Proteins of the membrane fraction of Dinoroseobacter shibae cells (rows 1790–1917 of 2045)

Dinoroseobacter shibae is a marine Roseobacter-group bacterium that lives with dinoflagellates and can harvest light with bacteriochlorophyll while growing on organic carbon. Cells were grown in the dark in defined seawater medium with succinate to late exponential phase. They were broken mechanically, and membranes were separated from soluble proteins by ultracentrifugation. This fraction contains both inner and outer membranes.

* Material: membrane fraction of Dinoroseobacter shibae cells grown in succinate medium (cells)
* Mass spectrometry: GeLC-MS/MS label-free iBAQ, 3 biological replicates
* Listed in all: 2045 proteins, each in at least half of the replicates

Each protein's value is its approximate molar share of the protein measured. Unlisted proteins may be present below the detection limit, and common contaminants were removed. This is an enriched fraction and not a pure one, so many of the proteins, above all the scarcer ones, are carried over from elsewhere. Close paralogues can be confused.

1790. ATPase[Dinoroseobacter shibae DFL-12 DSM 16493] (Dshi_4077) | 15 ppm, found in 2 of 3
1791. aldehyde oxidase and xanthine dehydrogenase[Dinoroseobacter shibae DFL-12 DSM 16493] (Dshi_0865) | 15 ppm, found in 2 of 3
1792. alanine racemase domain protein[Dinoroseobacter shibae DFL-12 DSM 16493] (Dshi_0889) | 15 ppm, found in 2 of 3
1793. ferredoxin-type protein NapH[Dinoroseobacter shibae DFL-12 DSM 16493] (Dshi_3163) | 15 ppm, found in 2 of 3
1794. HTH tetR-type domain-containing protein (Dshi_1596) | 15 ppm
1795. phosphogluconate dehydratase[Dinoroseobacter shibae DFL-12 DSM 16493] (Dshi_1769) | 14 ppm
1796. sensor protein QseC[Dinoroseobacter shibae DFL-12 DSM 16493] (Dshi_3125) | 14 ppm
1797. glutathione reductase[Dinoroseobacter shibae DFL-12 DSM 16493] (Dshi_2737) | 14 ppm, found in 2 of 3
1798. ErfK/YbiS/YcfS/YnhG family protein[Dinoroseobacter shibae DFL-12 DSM 16493] (Dshi_3595) | 14 ppm
1799. putative ATP phosphoribosyltransferase[Dinoroseobacter shibae DFL-12 DSM 16493] (Dshi_2953) | 14 ppm
1800. putative soluble aldose sugar dehydrogenase[Dinoroseobacter shibae DFL-12 DSM 16493] (Dshi_1872) | 14 ppm, found in 2 of 3
1801. zinc-containing alcohol dehydrogenase[Dinoroseobacter shibae DFL-12 DSM 16493] (Dshi_2036) | 14 ppm
1802. putative polyketide cyclase / dehydrase[Dinoroseobacter shibae DFL-12 DSM 16493] (Dshi_1580) | 14 ppm, found in 2 of 3
1803. two component transcriptional regulator[Dinoroseobacter shibae DFL-12 DSM 16493] (Dshi_0465) | 14 ppm
1804. ornithine decarboxylase[Dinoroseobacter shibae DFL-12 DSM 16493] (Dshi_1375) | 14 ppm, found in 2 of 3
1805. putative ETC complex I subunit conserved region[Dinoroseobacter shibae DFL-12 DSM 16493] (Dshi_2191) | 14 ppm, found in 2 of 3
1806. poly(3-hydroxybutyrate) depolymerase-like[Dinoroseobacter shibae DFL-12 DSM 16493] (Dshi_0713) | 14 ppm, found in 2 of 3
1807. peptidyl-dipeptidase[Dinoroseobacter shibae DFL-12 DSM 16493] (Dshi_2973) | 14 ppm, found in 2 of 3
1808. Alanine racemase (alr) | 14 ppm
1809. monooxygenase FAD-binding[Dinoroseobacter shibae DFL-12 DSM 16493] (Dshi_3815) | 14 ppm
1810. putative binding protein[Dinoroseobacter shibae DFL-12 DSM 16493] (Dshi_2543) | 14 ppm
1811. putative capsule polysaccharide export protein[Dinoroseobacter shibae DFL-12 DSM 16493] (Dshi_2253) | 14 ppm
1812. putative peptidase[Dinoroseobacter shibae DFL-12 DSM 16493] (Dshi_0868) | 13 ppm
1813. Uncharacterized protein (Dshi_2237) | 13 ppm
1814. alpha/beta hydrolase fold protein[Dinoroseobacter shibae DFL-12 DSM 16493] (Dshi_0866) | 13 ppm, found in 2 of 3
1815. dTDP-4-dehydrorhamnose reductase[Dinoroseobacter shibae DFL-12 DSM 16493] (Dshi_4117) | 13 ppm, found in 2 of 3
1816. DoxX family protein[Dinoroseobacter shibae DFL-12 DSM 16493] (Dshi_0771) | 13 ppm, found in 2 of 3
1817. flagellar basal-body rod protein FlgG[Dinoroseobacter shibae DFL-12 DSM 16493] (Dshi_3252) | 13 ppm, found in 2 of 3
1818. putative allophanate hydrolase subunit 2[Dinoroseobacter shibae DFL-12 DSM 16493] (Dshi_2027) | 13 ppm
1819. two component, sigma54 specific, transcriptional[Dinoroseobacter shibae DFL-12 DSM 16493] (Dshi_1196) | 13 ppm, found in 2 of 3
1820. putative ATPase[Dinoroseobacter shibae DFL-12 DSM 16493] (Dshi_2850) | 13 ppm
1821. 3-hydroxyacyl-CoA dehydrogenase NAD binding domain-containing protein (Dshi_2825) | 13 ppm
1822. magnesium-chelatase subunit H[Dinoroseobacter shibae DFL-12 DSM 16493] (Dshi_3536) | 13 ppm
1823. Phytase-like domain-containing protein (Dshi_3339) | 13 ppm, found in 2 of 3
1824. glutathione S-transferase domain protein[Dinoroseobacter shibae DFL-12 DSM 16493] (Dshi_0240) | 13 ppm
1825. two component transcriptional regulator[Dinoroseobacter shibae DFL-12 DSM 16493] (Dshi_0038) | 13 ppm
1826. Copper-binding protein (Dshi_2585) | 13 ppm, found in 2 of 3
1827. type II secretion system protein[Dinoroseobacter shibae DFL-12 DSM 16493] (Dshi_1125) | 13 ppm
1828. HI0933 family protein[Dinoroseobacter shibae DFL-12 DSM 16493] (Dshi_0053) | 13 ppm
1829. YgjP-like metallopeptidase domain-containing protein (Dshi_2986) | 13 ppm
1830. VWA containing CoxE family protein (Dshi_2355) | 13 ppm
1831. MmgE/PrpD family protein[Dinoroseobacter shibae DFL-12 DSM 16493] (Dshi_1051) | 13 ppm
1832. gamma-glutamyltransferase[Dinoroseobacter shibae DFL-12 DSM 16493] (Dshi_0071) | 13 ppm, found in 2 of 3
1833. DUF6473 domain-containing protein (Dshi_0215) | 12 ppm, found in 2 of 3
1834. TRAP transporter small permease protein (Dshi_1481) | 12 ppm
1835. cytochrome c oxidase subunit II[Dinoroseobacter shibae DFL-12 DSM 16493] (Dshi_3892) | 12 ppm, found in 2 of 3
1836. DNA-glycosylase family protein[Dinoroseobacter shibae DFL-12 DSM 16493] (Dshi_1689) | 12 ppm, found in 2 of 3
1837. putative periplasmic binding abc transporter[Dinoroseobacter shibae DFL-12 DSM 16493] (Dshi_2434) | 12 ppm, found in 2 of 3
1838. resolvase domain protein[Dinoroseobacter shibae DFL-12 DSM 16493] (Dshi_4105) | 12 ppm
1839. coenzyme PQQ biosynthesis protein C[Dinoroseobacter shibae DFL-12 DSM 16493] (Dshi_0452) | 12 ppm, found in 2 of 3
1840. acetyl-coenzyme A synthetase[Dinoroseobacter shibae DFL-12 DSM 16493] (Dshi_3553) | 12 ppm
1841. putative HTH-type transcriptional regulator[Dinoroseobacter shibae DFL-12 DSM 16493] (Dshi_1984) | 12 ppm, found in 2 of 3
1842. GCN5-related N-acetyltransferase[Dinoroseobacter shibae DFL-12 DSM 16493] (Dshi_1148) | 12 ppm, found in 2 of 3
1843. transcriptional regulator[Dinoroseobacter shibae DFL-12 DSM 16493] (Dshi_2479) | 12 ppm, found in 2 of 3
1844. DUF4345 domain-containing protein (Dshi_2326) | 12 ppm, found in 2 of 3
1845. tRNA-dihydrouidine synthase[Dinoroseobacter shibae DFL-12 DSM 16493] (Dshi_1576) | 12 ppm
1846. transcriptional regulator[Dinoroseobacter shibae DFL-12 DSM 16493] (Dshi_0447) | 12 ppm
1847. pyruvate dehydrogenase E1 component subunit[Dinoroseobacter shibae DFL-12 DSM 16493] (Dshi_0534) | 12 ppm, found in 2 of 3
1848. hydrogen peroxide sensing transcriptional[Dinoroseobacter shibae DFL-12 DSM 16493] (Dshi_3802) | 12 ppm
1849. transcriptional regulator[Dinoroseobacter shibae DFL-12 DSM 16493] (Dshi_1405) | 12 ppm
1850. protein of unknown function DUF752[Dinoroseobacter shibae DFL-12 DSM 16493] (Dshi_0152) | 12 ppm, found in 2 of 3
1851. imidazole glycerol phosphate synthase[Dinoroseobacter shibae DFL-12 DSM 16493] (Dshi_0795) | 11 ppm, found in 2 of 3
1852. response regulator[Dinoroseobacter shibae DFL-12 DSM 16493] (Dshi_2820) | 11 ppm
1853. Carrier domain-containing protein (Dshi_1961) | 11 ppm, found in 2 of 3
1854. two component transcriptional regulator[Dinoroseobacter shibae DFL-12 DSM 16493] (Dshi_2345) | 11 ppm
1855. Ribonuclease HII (rnhB) | 11 ppm, found in 2 of 3
1856. high-affinity branched-chain amino acid[Dinoroseobacter shibae DFL-12 DSM 16493] (Dshi_0375) | 11 ppm, found in 2 of 3
1857. subtilisin DY[Dinoroseobacter shibae DFL-12 DSM 16493] (Dshi_3421) | 11 ppm
1858. 3-demethylubiquinone-9 3-methyltransferase[Dinoroseobacter shibae DFL-12 DSM 16493] (Dshi_3400) | 11 ppm
1859. Glycosyl transferase family 2 (Dshi_3292) | 11 ppm
1860. GCN5-related N-acetyltransferase[Dinoroseobacter shibae DFL-12 DSM 16493] (Dshi_1464) | 11 ppm, found in 2 of 3
1861. dihydroorotase[Dinoroseobacter shibae DFL-12 DSM 16493] (Dshi_3094) | 11 ppm
1862. Uncharacterized protein (Dshi_2514) | 11 ppm
1863. yjeF related protein[Dinoroseobacter shibae DFL-12 DSM 16493] (Dshi_1837) | 11 ppm
1864. ornithine cyclodeaminase[Dinoroseobacter shibae DFL-12 DSM 16493] (Dshi_2310) | 11 ppm
1865. anti-ECFsigma factor[Dinoroseobacter shibae DFL-12 DSM 16493] (Dshi_0365) | 11 ppm, found in 2 of 3
1866. SOUL heme-binding protein[Dinoroseobacter shibae DFL-12 DSM 16493] (Dshi_0086) | 10 ppm
1867. D-isomer specific 2-hydroxyacid dehydrogenase[Dinoroseobacter shibae DFL-12 DSM 16493] (Dshi_1001) | 10 ppm, found in 2 of 3
1868. ABC transporter[Dinoroseobacter shibae DFL-12 DSM 16493] (Dshi_2678) | 10 ppm, found in 2 of 3
1869. PTS-dependent dihydroxyacetone kinase[Dinoroseobacter shibae DFL-12 DSM 16493] (Dshi_0526) | 10 ppm, found in 2 of 3
1870. transcriptional regulator[Dinoroseobacter shibae DFL-12 DSM 16493] (Dshi_0886) | 10 ppm, found in 2 of 3
1871. Queuine tRNA-ribosyltransferase (tgt) | 10 ppm, found in 2 of 3
1872. Methylenetetrahydrofolate reductase (NAD(P)H) (Dshi_1675) | 10 ppm, found in 2 of 3
1873. protein of unknown function DUF1013[Dinoroseobacter shibae DFL-12 DSM 16493] (Dshi_0255) | 10 ppm
1874. high-affinity branched-chain amino acid[Dinoroseobacter shibae DFL-12 DSM 16493] (Dshi_0380) | 10 ppm
1875. ADA regulatory protein[Dinoroseobacter shibae DFL-12 DSM 16493] (Dshi_3024) | 10 ppm, found in 2 of 3
1876. molybdopterin-guanine dinucleotide biosynthesis[Dinoroseobacter shibae DFL-12 DSM 16493] (Dshi_3283) | 10 ppm, found in 2 of 3
1877. HTH merR-type domain-containing protein (Dshi_1722) | 10 ppm, found in 2 of 3
1878. Co-chaperone DjlA N-terminal domain-containing protein (Dshi_2220) | 10 ppm, found in 2 of 3
1879. exodeoxyribonuclease III[Dinoroseobacter shibae DFL-12 DSM 16493] (Dshi_0036) | 10 ppm
1880. putative regulatory protein[Dinoroseobacter shibae DFL-12 DSM 16493] (Dshi_1874) | 9.8 ppm, found in 2 of 3
1881. serine O-acetyltransferase[Dinoroseobacter shibae DFL-12 DSM 16493] (Dshi_2161) | 9.8 ppm, found in 2 of 3
1882. ATP-dependent RNA helicase[Dinoroseobacter shibae DFL-12 DSM 16493] (Dshi_2580) | 9.8 ppm, found in 2 of 3
1883. zinc import ATP-binding protein[Dinoroseobacter shibae DFL-12 DSM 16493] (Dshi_1702) | 9.8 ppm
1884. sufB[Dinoroseobacter shibae DFL-12 DSM 16493] (Dshi_1631) | 9.8 ppm
1885. HTH-type transcriptional regulator[Dinoroseobacter shibae DFL-12 DSM 16493] (Dshi_2044) | 9.7 ppm
1886. adenylate kinase[Dinoroseobacter shibae DFL-12 DSM 16493] (Dshi_0306) | 9.7 ppm, found in 2 of 3
1887. GreA/GreB family elongation factor[Dinoroseobacter shibae DFL-12 DSM 16493] (Dshi_0557) | 9.7 ppm, found in 2 of 3
1888. Methyltransferase (Dshi_2650) | 9.5 ppm, found in 2 of 3
1889. xylose kinase[Dinoroseobacter shibae DFL-12 DSM 16493] (Dshi_1997) | 9.5 ppm
1890. Glycosyl transferase family 2 (Dshi_2877) | 9.5 ppm
1891. putative citrate lyase subunit beta[Dinoroseobacter shibae DFL-12 DSM 16493] (Dshi_2874) | 9.5 ppm, found in 2 of 3
1892. TRAP dicarboxylate transporter[Dinoroseobacter shibae DFL-12 DSM 16493] (Dshi_2753) | 9.5 ppm, found in 2 of 3
1893. RNA polymerase sigma-54 factor[Dinoroseobacter shibae DFL-12 DSM 16493] (Dshi_3584) | 9.4 ppm
1894. sulfoacetaldehyde acetyltransferase[Dinoroseobacter shibae DFL-12 DSM 16493] (Dshi_1828) | 9.4 ppm, found in 2 of 3
1895. putative molybdopterin biosynthesis protein[Dinoroseobacter shibae DFL-12 DSM 16493] (Dshi_2350) | 9.3 ppm, found in 2 of 3
1896. conserved hypothetical protein[Dinoroseobacter shibae DFL-12 DSM 16493] (Dshi_2831) | 9.3 ppm, found in 2 of 3
1897. HTH-type transcriptional regulator[Dinoroseobacter shibae DFL-12 DSM 16493] (Dshi_2990) | 9.2 ppm, found in 2 of 3
1898. sugar isomerase[Dinoroseobacter shibae DFL-12 DSM 16493] (Dshi_0552) | 9.2 ppm, found in 2 of 3
1899. serine--glyoxylate transaminase[Dinoroseobacter shibae DFL-12 DSM 16493] (Dshi_0887) | 9.1 ppm, found in 2 of 3
1900. Bifunctional enzyme IspD/IspF (ispDF) | 9.1 ppm
1901. acetate kinase[Dinoroseobacter shibae DFL-12 DSM 16493] (Dshi_0632) | 9.1 ppm
1902. transcriptional regulator[Dinoroseobacter shibae DFL-12 DSM 16493] (Dshi_1260) | 9 ppm, found in 2 of 3
1903. ABC transporter[Dinoroseobacter shibae DFL-12 DSM 16493] (Dshi_3795) | 9 ppm
1904. lytic transglycosylase catalytic[Dinoroseobacter shibae DFL-12 DSM 16493] (Dshi_3973) | 9 ppm, found in 2 of 3
1905. MATE efflux family protein[Dinoroseobacter shibae DFL-12 DSM 16493] (Dshi_0755) | 8.9 ppm, found in 2 of 3
1906. N utilization substance protein B-like protein[Dinoroseobacter shibae DFL-12 DSM 16493] (Dshi_2249) | 8.8 ppm
1907. flavin-containing monooxygenase, putative[Dinoroseobacter shibae DFL-12 DSM 16493] (Dshi_4157) | 8.7 ppm
1908. transcriptional regulator[Dinoroseobacter shibae DFL-12 DSM 16493] (Dshi_0840) | 8.6 ppm, found in 2 of 3
1909. 23S rRNA (uracil-5-)-methyltransferase RumA[Dinoroseobacter shibae DFL-12 DSM 16493] (Dshi_3492) | 8.6 ppm
1910. long-chain-fatty-acid--CoA ligase[Dinoroseobacter shibae DFL-12 DSM 16493] (Dshi_2999) | 8.6 ppm, found in 2 of 3
1911. replication initiation protein RepB[Dinoroseobacter shibae DFL-12 DSM 16493] (Dshi_4214) | 8.5 ppm, found in 2 of 3
1912. ribosomal large subunit pseudouridine synthase[Dinoroseobacter shibae DFL-12 DSM 16493] (Dshi_0315) | 8.4 ppm
1913. transcriptional regulator, GntR family with[Dinoroseobacter shibae DFL-12 DSM 16493] (Dshi_0609) | 8.4 ppm
1914. quinone dependent NADH dehydrogenase[Dinoroseobacter shibae DFL-12 DSM 16493] (Dshi_0728) | 8.4 ppm, found in 2 of 3
1915. chromosomal replication initiator[Dinoroseobacter shibae DFL-12 DSM 16493] (Dshi_0741) | 8.3 ppm, found in 2 of 3
1916. ATP synthase subunit beta 1 (atpD1) | 8.3 ppm, found in 2 of 3
1917. aminotransferase class-III[Dinoroseobacter shibae DFL-12 DSM 16493] (Dshi_3343) | 8.3 ppm, found in 2 of 3